Title: Host proteins in nasopharyngeal swabs from people with COVID-19

Nasopharyngeal swabs were taken from patients who tested positive for SARS-CoV-2, the coronavirus that causes COVID-19. The proteins recovered were digested with trypsin and identified by label-free mass spectrometry against the human protein database. A swab collects a mixture of mucus, shed epithelial cells and secreted immune proteins from the upper airway surface.

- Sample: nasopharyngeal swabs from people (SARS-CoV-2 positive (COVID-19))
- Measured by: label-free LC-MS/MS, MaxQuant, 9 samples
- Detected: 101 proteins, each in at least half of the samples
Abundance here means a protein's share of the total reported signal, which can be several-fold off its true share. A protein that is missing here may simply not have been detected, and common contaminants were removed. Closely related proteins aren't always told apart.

rank	symbol	name	share (%)
1	ACTG1/ACTB	Actin, cytoplasmic 2	7.6
2	BPIFA1	BPI fold-containing family A member 1	6.9
3	ALDH1A1	Aldehyde dehydrogenase 1A1	5.6
4	ALB	Albumin	4.7
5	PIGR	Polymeric immunoglobulin receptor	4
6	IGHA1	Immunoglobulin heavy constant alpha 1	3.9
7	TUBB4B/TUBB4A/TUBB	Tubulin beta-4B chain	3.9
8	GSTP1	Glutathione S-transferase P	3.1
9	ALDH3A1	Aldehyde dehydrogenase, dimeric NADP-preferring	3.1
10	IGKC	Immunoglobulin kappa constant	3
11	PRDX5	Peroxiredoxin-5, mitochondrial	2.6
12	BPIFB1	BPI fold-containing family B member 1	2.3
13	TUBA1A/TUBA3E/TUBA3D/…	Tubulin alpha-1A chain	2.2
14	GAPDH	Glyceraldehyde-3-phosphate dehydrogenase	2.2
15	ANXA1	Annexin A1	2.1
16	PRDX1/PRDX2/PRDX4	Peroxiredoxin-1	2.1
17	LYZ	Lysozyme C	2.1
18	IGHG1	Immunoglobulin heavy constant gamma 1	1.6
19	PKM	Pyruvate kinase PKM	1.6
20	IGLC3/IGLC2/IGLC1/…	Immunoglobulin lambda constant 3	1.6
21	KRT8	Keratin, type II cytoskeletal 8	1.5
22	ADH7	All-trans-retinol dehydrogenase [NAD(+)] ADH7	1.1
23	ANXA2/ANXA2P2	Annexin A2	1
24	SELENBP1	Methanethiol oxidase	1
25	HSPA1B/HSPA1A	Heat shock 70 kDa protein 1B	0.94
26	HSPB1	Heat shock protein beta-1	0.94
27	S100A11	Protein S100-A11	0.88
28	PRDX6	Peroxiredoxin-6	0.86
29	HSPA8	Heat shock cognate 71 kDa protein	0.84
30	GSTA2/GSTA1/GSTA3	Glutathione S-transferase A2	0.81
31	ENO1	Alpha-enolase	0.78
32	A0A087WVQ9	Elongation factor 1-alpha	0.77
33	PPIA	Peptidyl-prolyl cis-trans isomerase A	0.72
34	ALDOA/ALDOC	Fructose-bisphosphate aldolase A	0.7
35	YWHAZ	14-3-3 protein zeta/delta	0.66
36	PGK1	Phosphoglycerate kinase 1	0.63
37	CAPS	Calcyphosin	0.61
38	ZG16B	Pancreatic adenocarcinoma up-regulated factor	0.6
39	AGR2	Anterior gradient protein 2 homolog	0.59
40	ADH1C	Alcohol dehydrogenase 1C	0.57
41	IGHA2	Immunoglobulin heavy constant alpha 2	0.52
42	PFN1	Profilin-1	0.52
43	KRT19	Keratin, type I cytoskeletal 19	0.51
44	TPI1	Triosephosphate isomerase	0.5
45	TPPP3	Tubulin polymerization-promoting protein family member 3	0.5
46	SLPI	Antileukoproteinase	0.49
47	HSP90AB1/HSP90AA1	Heat shock protein HSP 90-beta	0.49
48	HSP90AA1	Heat shock protein HSP 90-alpha	0.48
49	HNRNPK	Heterogeneous nuclear ribonucleoprotein K	0.48
50	TXN	Thioredoxin	0.48
51	EZR/MSN/RDX	Ezrin	0.44
52	TUBA1B	Tubulin alpha-1B chain	0.43
53	SOD1	Superoxide dismutase [Cu-Zn]	0.42
54	ACTA1/ACTC1/ACTG2/…	Actin, alpha skeletal muscle	0.39
55	B2M	Beta-2-microglobulin	0.39
56	LDHB	L-lactate dehydrogenase B chain	0.38
57	CFL1	Cofilin-1	0.36
58	JCHAIN	Immunoglobulin J chain	0.33
59	PEBP1	Phosphatidylethanolamine-binding protein 1	0.3
60	ALOX15	Polyunsaturated fatty acid lipoxygenase ALOX15	0.3
61	MDH1	Malate dehydrogenase, cytoplasmic	0.28
62	KRT18	Keratin, type I cytoskeletal 18	0.28
63	CLIC1	Chloride intracellular channel protein 1	0.25
64	MUC5AC	Mucin-5AC	0.22
65	VCP	Transitional endoplasmic reticulum ATPase	0.21
66	CTSD	Cathepsin D	0.19
67	YWHAE	14-3-3 protein epsilon	0.18
68	CLTC	Clathrin heavy chain 1	0.17
69	HNRNPA2B1	Heterogeneous nuclear ribonucleoproteins A2/B1	0.17
70	CBR1/CBR3	Carbonyl reductase [NADPH] 1	0.16
71	PSME2	Proteasome activator complex subunit 2	0.16
72	AKR1A1	Aldo-keto reductase family 1 member A1	0.16
73	H2AC14/H2AC12/H2AJ/…	Histone H2A type 1-J	0.16
74	AKR1C1/AKR1C2	Aldo-keto reductase family 1 member C1	0.16
75	TALDO1	Transaldolase	0.16
76	LGALS3	Galectin-3	0.14
77	LDHA	L-lactate dehydrogenase A chain	0.13
78	ATP5F1B	ATP synthase F(1) complex subunit beta, mitochondrial	0.13
79	HP	Haptoglobin	0.13
80	SCGB1A1	Uteroglobin	0.11
81	WARS1	Tryptophan--tRNA ligase, cytoplasmic	0.11
82	MDH2	Malate dehydrogenase, mitochondrial	0.11
83	GSN	Gelsolin	0.1
84	RPLP1	Large ribosomal subunit protein P1	0.099
85	IDH1	Isocitrate dehydrogenase [NADP] cytoplasmic	0.099
86	PGD	6-phosphogluconate dehydrogenase, decarboxylating	0.097
87	PSME1	Proteasome activator complex subunit 1	0.092
88	CNDP2	Cytosolic non-specific dipeptidase	0.087
89	ACTN1/ACTN4	Alpha-actinin-1	0.08
90	GPI	Glucose-6-phosphate isomerase	0.078
91	FABP5/FABP5P3	Fatty acid-binding protein 5	0.076
92	EEF2	Elongation factor 2	0.073
93	ARF1/ARF3	ADP-ribosylation factor 1	0.067
94	LGALS3BP	Galectin-3-binding protein	0.065
95	HNRNPC	Heterogeneous nuclear ribonucleoproteins C1/C2	0.064
96	GDI2	Rab GDP dissociation inhibitor beta	0.063
97	CAPN1	Calpain-1 catalytic subunit	0.063
98	CMPK1	UMP-CMP kinase	0.06
99	LAP3	Cytosol aminopeptidase	0.06
100	IGHM	Immunoglobulin heavy constant mu	0.058
101	NHERF1	Na(+)/H(+) exchange regulatory cofactor NHE-RF1	0.044

Many of the abundant proteins are typical of airway surface secretions: the BPI-fold proteins BPIFA1 and BPIFB1, the polymeric immunoglobulin receptor with IgA, and the antimicrobials lysozyme and SLPI. Calcyphosin and TPPP3 point to ciliated epithelial cells. Albumin and IgG are also present, so some plasma proteins, from exudate or blood, are mixed into the samples. Values are shares of the total protein intensity, not absolute amounts.